## Trappc8, Trafficking protein particle complex 8, Mus musculus

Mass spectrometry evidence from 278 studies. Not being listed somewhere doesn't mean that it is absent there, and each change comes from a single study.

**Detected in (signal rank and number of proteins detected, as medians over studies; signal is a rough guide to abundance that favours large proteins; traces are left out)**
liver sinusoidal endothelial cells: rank 480 of 6500 (1 study)
blood progenitor cells: rank 710 of 8300 (1 study)
NSC-34 cells: rank 640 of 6300 (1 study)
N9 microglia: rank 730 of 6300 (1 study)
cortical astrocytes: rank 740 of 6500 (1 study)
preCFU-E bone marrow progenitors: rank 620 of 4400 (1 study)
thalamus: rank 930 of 8800 (1 study)
preMegE bone marrow progenitors: rank 700 of 4200 (1 study)
liver endothelial cells: rank 800 of 4100 (1 study)
glomeruli: rank 1200 of 9700 (1 study)
pancreas: rank 1200 of 7900 (1 study)
primary neurons: rank 1300 of 9200 (1 study)
reticulocytes: rank 700 of 2500 (1 study)
peritoneal mast cells: rank 1000 of 4700 (1 study)
forebrain: rank 1400 of 7600 (1 study)
cerebral cortex: rank 1400 of 6700 (6 studies, 780 to 3900)
full-grown oocytes: rank 1100 of 4200 (1 study)
cultured hippocampal neurons: rank 1200 of 4400 (1 study)
bone marrow-derived macrophages: rank 1200 of 4800 (6 studies, 450 to 3000)
B16 cells: rank 1400 of 5600 (1 study)
ML-1 cells: rank 1600 of 7000 (1 study)
intestinal crypts: rank 1200 of 4100 (1 study)
cerebellum: rank 1500 of 6000 (5 studies, 1200 to 4000)
mini-oocytes: rank 1600 of 6000 (1 study)
prefrontal cortex: rank 1600 of 5600 (4 studies, 1200 to 2200)
heart left ventricle: rank 1600 of 5100 (1 study)
preosteoclasts: rank 1700 of 5600 (1 study)
bone marrow neutrophils: rank 1500 of 4200 (1 study)
Th17 cells: rank 1800 of 6000 (1 study)
glomerular endothelial cells: rank 1500 of 4000 (1 study)
testis: rank 1900 of 6600 (4 studies, 1100 to 4000)
B cells: rank 1900 of 6000 (3 studies, 450 to 1900)
podocytes: rank 1800 of 5500 (2 studies, 1500 to 2100)
MH22a cells: rank 2000 of 6300 (1 study)
Th2 cells: rank 2100 of 7200 (2 studies, 1800 to 2300)
lymph node T cells: rank 2100 of 7000 (1 study)
primary myoblasts: rank 1900 of 6000 (1 study)
lung neutrophils: rank 1600 of 4000 (2 studies, 1400 to 1800)
mast cells: rank 2100 of 6600 (1 study)
hippocampal neurons: rank 2200 of 7300 (2 studies, 1500 to 2900)
Hoxb8-derived neutrophils: rank 1600 of 3900 (1 study)
intestine: rank 2300 of 7600 (3 studies, 1500 to 3100)
spleen B cells: rank 2000 of 5900 (2 studies, 1800 to 2200)
nucleus accumbens: rank 1900 of 5400 (1 study)
kidney glomerulus: rank 2500 of 8800 (1 study)
Hoxb8-derived macrophages: rank 2000 of 5100 (2 studies, 1600 to 2400)
fibroblasts: rank 2400 of 7900 (1 study)
somites: rank 2400 of 7500 (1 study)
activated B cells: rank 2400 of 7800 (2 studies, 1700 to 3100)
pluripotent stem cells: rank 2300 of 7000 (1 study)
dorsal root ganglion macrophages: rank 1200 of 1900 (1 study)
peritoneal exudate cells: rank 2000 of 4700 (1 study)
hippocampus: rank 2300 of 6200 (14 studies, middle half 1400 to 2600)
posterior presomitic mesoderm: rank 2500 of 7400 (1 study)
brain: rank 2200 of 5800 (24 studies, middle half 1200 to 2800)
AML cells: rank 2200 of 5600 (1 study)
brown adipose tissue: rank 1700 of 3300 (3 studies, 560 to 2100)
pancreatic islets: rank 2300 of 5900 (3 studies, 1600 to 4100)
MIN6 cells: rank 2200 of 5600 (2 studies, 1400 to 3100)
bone marrow inflammatory monocytes: rank 2400 of 6700 (1 study)
cytotoxic T cells: rank 2400 of 6600 (5 studies, 2200 to 3300)
spleen: rank 2600 of 7500 (5 studies, 1900 to 4600)
spermatogonia: rank 2100 of 4600 (1 study)
anterior presomitic mesoderm: rank 2600 of 7500 (1 study)
mesangial cells: rank 1800 of 3500 (1 study)
gonadal white adipocytes: rank 2700 of 7600 (1 study)
CD8+ T cells: rank 2500 of 6800 (7 studies, 930 to 4100)
cortical neurons: rank 2500 of 6500 (4 studies, 1400 to 3500)
IMG microglial cells: rank 2700 of 7700 (2 studies, 2600 to 2800)
lung fibroblasts: rank 2600 of 7100 (1 study)
spinal cord neural stem cells: rank 2300 of 5400 (1 study)
gonadal adipose tissue: rank 2600 of 6400 (1 study)
T cells: rank 2300 of 5100 (2 studies, 1700 to 2800)
bone marrow: rank 2500 of 6200 (3 studies, 1600 to 4300)
AML12 cells: rank 2000 of 3700 (1 study)
skin fibroblasts: rank 2400 of 5400 (1 study)
lung: rank 2600 of 6300 (10 studies, middle half 2500 to 2600)
aorta: rank 2200 of 4600 (2 studies, 1800 to 2600)
embryonic fibroblasts: rank 2700 of 6700 (6 studies, 1200 to 4100)
liver: rank 2500 of 5700 (32 studies, middle half 1700 to 3000)
hepatocytes: rank 2800 of 7100 (2 studies, 1700 to 3800)
cerebral microvessels: rank 1600 of 2300 (1 study)
blood basophils: rank 2000 of 3700 (1 study)
medial prefrontal cortex: rank 1600 of 2400 (1 study)
midbrain: rank 2400 of 5100 (1 study)
femur: rank 2600 of 6200 (1 study)
forearm bone: rank 2700 of 6400 (1 study)
bEnd.3 cells: rank 2500 of 5600 (1 study)
CGR8 cells: rank 2600 of 6000 (1 study)
nucleus pulposus: rank 2200 of 4300 (1 study)
CD4+ T cells: rank 2900 of 7100 (6 studies, 1000 to 4600)
astrocytes: rank 2700 of 6100 (1 study)
cardiomyocytes: rank 2600 of 5500 (1 study)
oocytes and preimplantation embryos: rank 1800 of 2600 (1 study)
hypothalamus: rank 2700 of 6200 (4 studies, 2200 to 3300)
subcutaneous white adipose tissue: rank 2700 of 6100 (1 study)
pelvis: rank 2700 of 6100 (1 study)
iKras PDAC cells: rank 2500 of 5100 (1 study)
Ba/F3 cells: rank 2600 of 5300 (2 studies, 1800 to 3300)
adipose tissue: rank 2800 of 6500 (1 study)
striatum: rank 2600 of 5100 (5 studies, 2300 to 3200)
distal colon: rank 2800 of 6000 (1 study)
proximal colon: rank 2800 of 5900 (1 study)
ileum: rank 2800 of 6100 (1 study)
left ventricle: rank 2500 of 4900 (1 study)
gastruloids: rank 2600 of 5000 (1 study)
cortex: rank 2300 of 4200 (1 study)
thoracic aorta: rank 3200 of 7900 (1 study)
sperm: rank 2400 of 4200 (1 study)
osteoclasts: rank 2100 of 3400 (1 study)
cultured microglia: rank 3100 of 7000 (1 study)
kidney: rank 3000 of 6700 (8 studies, middle half 2200 to 3900)
retina: rank 2500 of 4500 (4 studies, 1100 to 2700)
Hoxb8 progenitor cells: rank 2600 of 4800 (1 study)
right atrium: rank 2800 of 5500 (1 study)
kidney tubules: rank 2900 of 6100 (2 studies, 2700 to 3200)
dentate gyrus: rank 2600 of 4700 (1 study)
naive CD8+ T cells: rank 2600 of 4700 (2 studies, 2100 to 3100)
right ventricle: rank 2700 of 5100 (1 study)
synovial fluid cells: rank 2200 of 3100 (1 study)
cancer-associated fibroblasts: rank 2900 of 5500 (1 study)
embryonic stem cells: rank 2700 of 4900 (13 studies, middle half 2400 to 3100)
embryonic cerebral cortex: rank 3100 of 6200 (2 studies, 2900 to 3200)
LM3 cells: rank 3000 of 5800 (1 study)
NIH-3T3 cells: rank 3200 of 6800 (1 study)
large intestine: rank 3300 of 7300 (1 study)
brain endothelial cells: rank 2800 of 4900 (4 studies, 1400 to 3600)
heart: rank 2900 of 5300 (6 studies, 2200 to 3600)
colon: rank 3100 of 6100 (2 studies, 3000 to 3100)
left atrium: rank 2900 of 5500 (1 study)
embryo: rank 3000 of 5700 (1 study)
small intestine: rank 2900 of 5200 (1 study)
LLC cells: rank 3000 of 5500 (1 study)
neocortex: rank 3000 of 5100 (1 study)
calvaria: rank 2800 of 4600 (1 study)
splenic red pulp macrophages: rank 3400 of 6400 (1 study)
BV-2 cells: rank 3800 of 8100 (1 study)
blood myeloid cells: rank 3300 of 6000 (1 study)
quadriceps muscle: rank 3000 of 4700 (2 studies, 2300 to 3600)
C2C12 cells: rank 3700 of 7200 (1 study)
spinal cord stem cell cultures: rank 3800 of 7700 (1 study)
peritoneal macrophages: rank 3600 of 6800 (1 study)
lineage-negative bone marrow cells: rank 2800 of 4000 (1 study)
intestinal epithelial cells: rank 3800 of 7300 (1 study)
microglia: rank 3500 of 6300 (3 studies, 3300 to 3800)
bone marrow monocytes: rank 2900 of 4200 (1 study)
hematopoietic progenitor cells: rank 3700 of 6600 (1 study)
marginal zone B cells: rank 3200 of 4900 (1 study)
splenic marginal zone B cells: rank 3200 of 4900 (1 study)
glomerulus: rank 3400 of 5300 (2 studies, 2800 to 4000)
head: rank 3600 of 5800 (1 study)
thymus: rank 4300 of 8000 (1 study)
stomach: rank 4300 of 7700 (3 studies, 2900 to 4500)
hepatoma cells: rank 4800 of 8600 (1 study)
pancreatic cancer cells: rank 4900 of 7100 (1 study)

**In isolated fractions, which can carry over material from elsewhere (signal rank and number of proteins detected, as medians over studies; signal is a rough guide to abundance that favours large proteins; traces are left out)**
cerebral cortex, cytosol: rank 750 of 8200 (1 study)
hippocampus, cytosol: rank 740 of 7800 (1 study)
cerebral cortex, synaptoneurosomes: rank 900 of 8600 (1 study)
primary myoblasts, cytoplasm: rank 700 of 3800 (1 study)
cerebral cortex, synaptosomes: rank 1200 of 8100 (1 study)
heart left ventricle, soluble fraction: rank 1100 of 5500 (1 study)
MH-S cells, extracellular vesicles: rank 950 of 4300 (1 study)
hippocampus, synaptosomes: rank 1400 of 8100 (1 study)
liver, post-nuclear supernatant: rank 970 of 3800 (1 study)
lung, nuclear extract: rank 2000 of 7400 (1 study)

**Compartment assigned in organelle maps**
cytoplasm: liver

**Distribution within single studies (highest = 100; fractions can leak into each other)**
brain 100, lung 94, spleen 88, gonadal adipose tissue 88, down to heart 46

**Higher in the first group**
cultured mouse cells with wild-type ZNG1 | Beng50 vs untreated, wild-type cells | 2-fold (n=4)
neutrophils differentiated from mouse Hoxb8 cells for 4 days vs mouse Hoxb8 cell-derived progenitors, before differentiation | day 4 neutrophils vs day 0 progenitors, control cells | 2.2-fold (n=3)
oocytes isolated from mouse ovaries | postnatal day 15 vs day 10 | 1.5-fold (n=6)

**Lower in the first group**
adipocyte-derived extracellular vesicles from epididymal white adipose tissue of male C57BL/6J mice, isolated by ultracentrifugation | obese vs lean mice, ultracentrifugation-isolated AdEVs | 1.6-fold (n=4)
primary B cells from mouse lymph nodes, activated in culture | LPS + IL-4 stimulation vs naive | 1.8-fold (n=3)
B cells purified from lymph nodes of adult C57BL/6 mice | anti-IgM (40 h) vs naive | 1.6-fold (n=3)
B cells purified from lymph nodes of adult C57BL/6 mice | anti-IgM + anti-CD40 (40 h) vs naive | 1.7-fold (n=3)
B cells purified from lymph nodes of adult C57BL/6 mice | anti-IgM + anti-CD40 + IL-4 (40 h) vs naive | 1.6-fold (n=3)
oocyte-like cells (mini-oocytes) induced in culture from mouse embryonic stem cells vs fully grown oocytes collected from ovaries of mice | 4F mini-oocytes (day 21) vs in vivo fully grown oocytes | 1.5-fold (n=3)
superior mesenteric artery of 14-week-old mice | smooth muscle-specific LRP1 knockout vs wild type | quantified only in wild type (n=4)

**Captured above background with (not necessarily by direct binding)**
pull-downs with avidin beads from mouse liver lysate | RACK2 pull-down vs beads without RACK2, both with 10 uM KIKIC peptide | 2.2-fold (n=2)

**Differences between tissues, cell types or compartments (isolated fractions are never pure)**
Mus musculus | liver vs brain | 1.4-fold lower (n=2)
Mus musculus | liver vs brain | 1.3-fold lower (n=2)
Mus musculus nuclear extract | lung vs liver, ZT7 | 1.5-fold higher (n=3)
Mus musculus | mesangial cells vs endothelial cells | 1.6-fold lower (n=5)

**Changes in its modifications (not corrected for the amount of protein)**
S1172 phosphorylation (A0A286YCX6): hippocampus of adult male C57BL/6N mice | pilocarpine-induced status epilepticus vs mock treatment, both 4 h after, diazepam given to both | 1.3-fold higher (n=4)
S1172 phosphorylation (A0A286YCX6): hippocampus of adult male C57BL/6N mice | pilocarpine-induced status epilepticus vs mock treatment, both 24 h after, diazepam given to both | 1.4-fold higher (n=4)
S259 phosphorylation (A0A286YCX6): cultured hippocampal neurons from mouse embryos (DIV21) | high KCl (56 mM, 5 min) vs low KCl (5.6 mM, 5 min) | 1.4-fold higher (n=4)
S273 phosphorylation (A0A286YCX6): mouse 3T3-L1 adipocytes differentiated in culture | dexamethasone vs untreated, both insulin-stimulated | 1.6-fold higher (n=4)
S273 phosphorylation (A0A286YCX6): mouse 3T3-L1 adipocytes differentiated in culture | antimycin A vs untreated, both insulin-stimulated | 3.5-fold higher (n=4)
S273 phosphorylation (UID23613): mouse IB10 embryonic stem cells | 0.1 Gy X-rays vs unirradiated, 0.5 h after irradiation | 1.7-fold lower (n=6)
S275 phosphorylation (A0A286YCX6): mouse 3T3-L1 adipocytes differentiated in culture | dexamethasone vs untreated, both insulin-stimulated | 2.5-fold higher (n=4)
S275 phosphorylation (A0A286YCX6): mouse 3T3-L1 adipocytes differentiated in culture | antimycin A vs untreated, both insulin-stimulated | 4.4-fold higher (n=4)
S971 phosphorylation (A0A286YCX6): hippocampus of adult male C57BL/6N mice | pilocarpine-induced status epilepticus vs mock treatment, both 4 h after, diazepam given to both | 1.6-fold higher (n=4)